== Drosophila melanogaster V-type proton ATPase subunit G (Vha13) ==

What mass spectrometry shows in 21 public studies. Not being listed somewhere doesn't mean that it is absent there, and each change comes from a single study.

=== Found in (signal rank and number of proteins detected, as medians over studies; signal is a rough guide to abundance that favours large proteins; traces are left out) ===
* S2R+ cells: rank 220 of 4200 (1 study)
* head: rank 340 of 4600 (4 studies, 63 to 1000)
* testis: rank 490 of 5700 (1 study)
* embryo: rank 370 of 1600 (1 study)
* midgut: rank 520 of 1900 (2 studies, 300 to 740)
* female reproductive tract: rank 510 of 1700 (1 study)
* prepupa: rank 1100 of 6900 (1 study)
* larva: rank 1100 of 5100 (2 studies, 540 to 1700)
* whole body: rank 880 of 3100 (3 studies, 400 to 950)
* flight muscle: rank 750 of 2200 (1 study)
* preblastoderm embryo extract: rank 870 of 2500 (1 study)
* S2 cells (Drosophila melanogaster with Cricket paralysis virus): rank 810 of 1400 (1 study)
* S2 cells: rank 880 of 1400 (1 study)
* male accessory gland: rank 990 of 1500 (1 study)

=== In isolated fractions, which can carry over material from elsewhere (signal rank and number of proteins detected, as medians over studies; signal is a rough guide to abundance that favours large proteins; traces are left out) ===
* L2-4 cells, cytoplasm: rank 270 of 3300 (1 study)
* Kc167 cells, nucleus: rank 410 of 3600 (1 study)
* L2-4 cells, membranes: rank 460 of 3900 (1 study)
* brain, mitochondria: rank 400 of 2000 (1 study)
* L2-4 cells, soluble nuclear extract: rank 700 of 3800 (1 study)

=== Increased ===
* salm knockdown vs wild type, in indirect flight muscles of adult Drosophila melanogaster: 1.8-fold (n=2)
* germ-free vs conventionally reared, in whole Drosophila melanogaster flies: 1.6-fold (n=3)

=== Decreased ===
* Fl(2)d knockdown vs lacZ control knockdown, in Drosophila S2R+ cells: 1.7-fold (n=4)

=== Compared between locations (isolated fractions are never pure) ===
* jump muscle vs flight muscle, in Drosophila melanogaster: 1.8-fold higher (n=2)